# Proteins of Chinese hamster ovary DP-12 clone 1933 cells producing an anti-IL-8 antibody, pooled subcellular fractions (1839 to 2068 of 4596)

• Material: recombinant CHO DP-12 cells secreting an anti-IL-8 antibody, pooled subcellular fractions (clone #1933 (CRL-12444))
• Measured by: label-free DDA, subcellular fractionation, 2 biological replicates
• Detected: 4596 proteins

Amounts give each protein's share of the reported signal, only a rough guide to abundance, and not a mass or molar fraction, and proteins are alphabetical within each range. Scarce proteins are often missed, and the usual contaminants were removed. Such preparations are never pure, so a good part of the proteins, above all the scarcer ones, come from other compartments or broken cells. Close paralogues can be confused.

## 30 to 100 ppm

| symbol | protein name |
| --- | --- |
| AGO2 | Protein argonaute-2 |
| H671_1g1553 | Protein OS-9 |
| H671_1g1786 | CB1 cannabinoid receptor-interacting protein 1 |
| H671_3g9641 | WD repeat-containing protein 74 |
| H671_4g11608 | Ras-related protein Rab-8B |
| H671_4g12859 | 28S ribosomal protein S17 |
| H671_xg20359 | Cytochrome c heme lyase |
| I79_000133 | Myosin-Va |
| I79_000439 | Phosphoinositide phospholipase C |
| I79_000592 | Peripheral plasma membrane protein CASK |
| I79_001034 | Vitronectin |
| I79_001326 | Protein DEK |
| I79_001786 | Uncharacterized protein C10orf47-like |
| I79_001969 | RalBP1-associated Eps domain-containing protein 1 |
| I79_002015 | Kanadaptin |
| I79_002269 | Mitochondrial import receptor subunit TOM20-like |
| I79_002538 | Dystrobrevin |
| I79_002690 | Syntaxin-8 |
| I79_003333 | Pre-mRNA branch site protein p14 |
| I79_003614 | Ran-binding protein 9 |
| I79_003770 | Microtubule-associated protein 1A |
| I79_003920 | Nucleolar protein 16 |
| I79_004035 | Disintegrin and metalloproteinase domain-containing protein 9 |
| I79_004074 | V-type proton ATPase subunit D |
| I79_004203 | Nuclear inhibitor of protein phosphatase 1 |
| I79_004351 | H/ACA ribonucleoprotein complex subunit 2 |
| I79_005040 | Vacuolar protein sorting-associated protein 16-like |
| I79_005065 | Cartilage intermediate layer protein 2 |
| I79_005123 | Microtubule-associated protein 1S |
| I79_005487 | Exosome complex exonuclease RRP44 |
| I79_005700 | CDGSH iron sulfur domain-containing protein 3, mitochondrial |
| I79_005744 | Cleavage stimulation factor 64 kDa subunit |
| I79_005848 | Evolutionarily conserved signaling intermediate in Toll pathway, mitochondrial |
| I79_006016 | C-4 methylsterol oxidase |
| I79_006061 | ATP-dependent RNA helicase DDX50 |
| I79_006282 | Nuclear cap-binding protein subunit 1 |
| I79_006835 | Poly(RC)-binding protein 3 |
| I79_006871 | alpha-1,2-Mannosidase |
| I79_006898 | Uncharacterized protein KIAA1522 |
| I79_007134 | Vesicle transport protein SEC20 |
| I79_007221 | Hyaluronan mediated motility receptor |
| I79_007409 | Protein VAC14-like |
| I79_007433 | Glycogen synthase kinase-3 beta |
| I79_007928 | Chloride channel protein |
| I79_008056 | Integrator complex subunit 3 |
| I79_008218 | General transcription factor IIF subunit 1 |
| I79_008394 | DnaJ-like subfamily B member 1 |
| I79_009098 | Protein FAM98A |
| I79_009197 | Paralemmin |
| I79_009483 | Iron-sulfur cluster assembly 1-like, mitochondrial |
| I79_009977 | Zinc finger CCCH-type antiviral protein 1 |
| I79_010453 | Transmembrane and TPR repeat-containing protein 3 |
| I79_010472 | Nuclear pore complex protein Nup93 |
| I79_010746 | 26S proteasome non-ATPase regulatory subunit 8 |
| I79_010774 | RNA polymerase II-associated factor 1-like |
| I79_010879 | Calcium-binding and coiled-coil domain-containing protein 2 |
| I79_011130 | Peptidyl-prolyl cis-trans isomerase |
| I79_011325 | Beta-2-syntrophin |
| I79_012052 | Brix domain-containing protein 1 |
| I79_012127 | Histidine triad nucleotide-binding protein 2 |
| I79_012242 | Ubiquitin carboxyl-terminal hydrolase |
| I79_012266 | Mitochondrial import inner membrane translocase subunit TIM17 |
| I79_012425 | Ryanodine receptor 2 |
| I79_012449 | U6 snRNA-associated Sm-like protein LSm8 |
| I79_013445 | Thioredoxin-related transmembrane protein 2 |
| I79_013672 | Dynactin subunit 4 |
| I79_013899 | mRNA cap guanine-N7 methyltransferase |
| I79_014616 | NADH dehydrogenase [ubiquinone] 1 beta subcomplex subunit 3 |
| I79_016049 | Serine palmitoyltransferase 1 |
| I79_016611 | Peptidylprolyl isomerase |
| I79_016855 | Peptidyl-prolyl cis-trans isomerase |
| I79_017096 | Pescadillo-like |
| I79_017646 | Ribonucleoside-diphosphate reductase subunit M2 |
| I79_017657 | Sulfatase-modifying factor 2 |
| I79_017987 | Chitinase domain-containing protein 1 |
| I79_018588 | ATPase family AAA domain-containing protein 1 |
| I79_018868 | Peroxisomal membrane protein PEX14 |
| I79_018897 | 39S ribosomal protein L41, mitochondrial |
| I79_019851 | DnaJ-like subfamily A member 2 |
| I79_020049 | UPF0670 protein C8orf55-like |
| I79_020859 | Laminin subunit beta-2 |
| I79_021196 | Vacuolar protein sorting-associated protein 37B |
| I79_021271 | UPF0550 protein C7orf28-like |
| I79_022307 | 39S ribosomal protein L21, mitochondrial |
| I79_023188 | 3-hydroxyisobutyryl-CoA hydrolase, mitochondrial |
| I79_024624 | NAD(P) transhydrogenase, mitochondrial |
| I79_024727 | THUMP domain-containing protein 1 |
| I79_025380 | CD2 antigen cytoplasmic tail-binding protein 2 |
| I79_025790 | Replication protein A 70 kDa DNA-binding subunit |

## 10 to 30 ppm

| gene name | protein name |
| --- | --- |
| H671_1g1784 | RNA-binding protein PNO1 |
| H671_2g6477 | Methionyl-tRNA synthetase |
| H671_3g8826 | Putative ATP-dependent RNA helicase DDX41 |
| H671_3g9643 | Nuclear RNA export factor 1 |
| H671_3g9695 | 39S ribosomal protein L23 |
| H671_4g13027 | Uridine 5-monophosphate synthase |
| H671_4g13327 | Protein CWC15-like |
| H671_5g13751 | Ubiquitin-fold modifier-conjugating enzyme 1 |
| H671_5g15090 | E3 ubiquitin-protein ligase |
| H671_7g18759 | Mapk-regulated corepressor-interacting protein 1 |
| I79_000063 | Melanoma inhibitory activity protein 3 |
| I79_000223 | N-acetylgalactosamine-6-sulfatase |
| I79_000244 | Kelch domain-containing protein 4 |
| I79_000853 | Interleukin-1 receptor accessory protein |
| I79_000908 | Phosphoacetylglucosamine mutase |
| I79_001159 | A-kinase anchor protein 12 |
| I79_001212 | Serine/threonine-protein kinase TAO3 |
| I79_001441 | Sarcolemmal membrane-associated protein |
| I79_001468 | mRNA-decapping enzyme 1A |
| I79_001573 | Asparaginyl-tRNA synthetase, cytoplasmic |
| I79_001616 | Dolichyl-diphosphooligosaccharide--protein glycosyltransferase subunit STT3B |
| I79_001893 | Nardilysin |
| I79_002390 | Hepatocyte growth factor-regulated tyrosine kinase substrate |
| I79_002440 | Essential for reactive oxygen species protein |
| I79_002585 | Nuclear receptor-binding protein |
| I79_002629 | Regulation of nuclear pre-mRNA domain-containing protein 1B |
| I79_003347 | Rab3 GTPase-activating protein catalytic subunit |
| I79_003474 | 28S ribosomal protein S5, mitochondrial |
| I79_003518 | Abhydrolase domain-containing protein 10, mitochondrial |
| I79_003574 | WD repeat-containing protein 61 |
| I79_003606 | Alpha-mannosidase |
| I79_003696 | Bcl-2-associated transcription factor 1 |
| I79_003707 | 39S ribosomal protein L19, mitochondrial |
| I79_003856 | Translin |
| I79_003895 | Protein-serine/threonine kinase |
| I79_003938 | Lamin-L(I) |
| I79_004213 | 28S ribosomal protein S30, mitochondrial |
| I79_004622 | AP-3 complex subunit beta |
| I79_004802 | NADH-cytochrome b5 reductase |
| I79_004978 | NADH dehydrogenase [ubiquinone] 1 beta subcomplex subunit 11, mitochondrial |
| I79_005238 | RuvB-like helicase |
| I79_005311 | Protein phosphatase 1 regulatory subunit 7 |
| I79_005539 | Ferrochelatase |
| I79_005599 | Ribosomal protein S6 kinase alpha-3 |
| I79_005636 | Actin, alpha cardiac muscle 1 |
| I79_005974 | Four and a half LIM domains protein 1 |
| I79_006058 | KIF1-binding protein |
| I79_006371 | Putative saccharopine dehydrogenase |
| I79_006401 | Protein FAM45 |
| I79_006477 | Peroxisomal biogenesis factor 19 |
| I79_006533 | General transcription factor IIF subunit 2 |
| I79_006802 | Engulfment and cell motility protein 2 |
| I79_007088 | Ubiquitin carboxyl-terminal hydrolase 15 |
| I79_007131 | UPF0474 protein C5orf41-like |
| I79_007287 | Mitochondrial fission 1 protein |
| I79_007374 | Titin |
| I79_007502 | Gamma-glutamyltransferase 7 |
| I79_007517 | Endoplasmic reticulum-Golgi intermediate compartment protein 3 |
| I79_007675 | GTP-binding protein Rheb |
| I79_007690 | Cell division protein kinase 5 |
| I79_008062 | SNARE-associated protein Snapin |
| I79_008539 | Magnesium-dependent phosphatase 1 |
| I79_009193 | DNA-directed RNA polymerase |
| I79_009717 | Hypoxanthine-guanine phosphoribosyltransferase |
| I79_009807 | Transmembrane 9 superfamily member |
| I79_009810 | Citrate lyase subunit beta-like protein, mitochondrial |
| I79_010179 | Zinc finger CCCH domain-containing protein 15 |
| I79_010398 | Pre-mRNA-splicing factor ISY1-like |
| I79_010513 | Leucine zipper protein 1 |
| I79_010569 | Transportin-1 |
| I79_010838 | Ribose-5-phosphate isomerase |
| I79_010907 | Integrin alpha-3 |
| I79_011173 | Ankycorbin |
| I79_011224 | Myc box-dependent-interacting protein 1 |
| I79_011616 | Protein HEXIM1 |
| I79_011688 | Acyl-coenzyme A thioesterase 8 |
| I79_011730 | Vacuolar protein-sorting-associated protein 25 |
| I79_011871 | Histone H2A |
| I79_012003 | Omega-amidase NIT2 |
| I79_012168 | Fragile X mental retardation 1 protein |
| I79_012325 | Lymphokine-activated killer T-cell-originated protein kinase |
| I79_012465 | UPF0444 transmembrane protein C12orf23-like |
| I79_012514 | Protein NipSnap-like 1 |
| I79_012661 | Echinoderm microtubule-associated protein-like 2 |
| I79_012958 | 7-dehydrocholesterol reductase |
| I79_013076 | E3 ubiquitin-protein ligase TRIM33 |
| I79_013108 | Discoidin domain-containing receptor 2 |
| I79_013245 | Lipase |
| I79_013257 | Cytoplasmic aconitate hydratase |
| I79_013265 | Condensin complex subunit 3 |
| I79_013340 | 39S ribosomal protein L2, mitochondrial |
| I79_013398 | Protein arginine N-methyltransferase 5 |
| I79_013607 | Peroxisomal carnitine O-octanoyltransferase |
| I79_014554 | UPF0368 protein Cxorf26-like |
| I79_014563 | ATP-binding cassette sub-family B member 7, mitochondrial |
| I79_014730 | Striatin |
| I79_014825 | Aladin |
| I79_014846 | Golgi resident protein GCP60 |
| I79_015298 | ERO1-like protein beta |
| I79_015303 | Ubiquitin carboxyl-terminal hydrolase 47 |
| I79_015728 | Protein FAM136A |
| I79_015859 | Putative ATP-dependent RNA helicase DHX36 |
| I79_016013 | Brain-specific angiogenesis inhibitor 1-associated protein 2-like protein 1 |
| I79_016214 | Regulator of microtubule dynamics protein 3 |
| I79_016255 | Cullin-4B |
| I79_016437 | Helicase SKI2W |
| I79_016682 | 60S ribosome subunit biogenesis protein NIP7-like |
| I79_016730 | Proteasome assembly chaperone 1 |
| I79_017538 | Terminal uridylyltransferase 7 |
| I79_017920 | Stromal interaction molecule 1 |
| I79_017948 | Ubiquitin-conjugating enzyme E2 variant 2 |
| I79_018174 | Serine/threonine-protein phosphatase PP1-alpha catalytic subunit |
| I79_018338 | EH domain-containing protein 3 |
| I79_018541 | TRIO and F-actin-binding protein |
| I79_018836 | Pleckstrin-likey-like domain family B member 1 |
| I79_018853 | AP-2 complex subunit sigma |
| I79_018935 | Mannose-1-phosphate guanyltransferase alpha |
| I79_019229 | Mitochondrial nucleoid factor 1 |
| I79_019430 | Focal adhesion kinase 1 |
| I79_019746 | Protein phosphatase 1 regulatory subunit 14B |
| I79_020264 | PERQ amino acid-rich with GYF domain-containing protein 2 |
| I79_020348 | E3 ubiquitin-protein ligase BRE1B |
| I79_020582 | Xaa-Pro aminopeptidase 1 |
| I79_021241 | Nucleoporin 50 kDa |
| I79_021820 | Protein FAM3C |
| I79_022778 | Glutamate--cysteine ligase regulatory subunit |
| I79_023460 | 28S ribosomal protein S11, mitochondrial |
| I79_023514 | Oxysterol-binding protein |
| I79_023949 | Protein RCC2 |
| I79_023987 | Anoctamin |
| I79_024017 | Protein FAM111A |
| I79_024041 | Adaptin ear-binding coat-associated protein 2 |
| I79_024129 | Rho GTPase-activating protein 18 |
| I79_024765 | Actin-related protein 2 |
| I79_024795 | Centromere/kinetochore protein zw10-like |
| I79_024882 | Serine/threonine-protein kinase PAK 1 |
| I79_025478 | Glutathione S-transferase Mu 1 |
| I79_025481 | Tight junction protein ZO-2 |
| I79_025566 | Microtubule-associated protein 6 |
| I79_025778 | Plexin-B2 |
| I79_025821 | Pre-mRNA-processing-splicing factor 8 |